TCDM_02859 (Radial spoke protein 3) in Trypanosoma cruzi

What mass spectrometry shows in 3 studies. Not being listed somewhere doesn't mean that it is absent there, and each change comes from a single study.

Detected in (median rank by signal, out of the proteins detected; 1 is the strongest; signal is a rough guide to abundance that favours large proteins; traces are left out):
• cultured cells — rank 1100 of 3200 (3 studies, 1100 to 1900)
• cultured cells (Trypanosoma cruzi with Rattus norvegicus) — rank 1300 of 3100 (1 study)

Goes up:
• metacyclic trypomastigotes vs epimastigotes [Trypanosoma cruzi Sylvio X10 metacyclic trypomastigotes purified from culture vs Trypanosoma cruzi Sylvio X10 epimastigotes from axenic culture]: 5.6-fold (n=4)
• cell-derived trypomastigotes vs epimastigotes [Trypanosoma cruzi Sylvio X10 cell culture-derived trypomastigotes from infected H9-C2 cardiomyocyte cultures vs Trypanosoma cruzi Sylvio X10 epimastigotes from axenic culture]: 5.5-fold (n=4)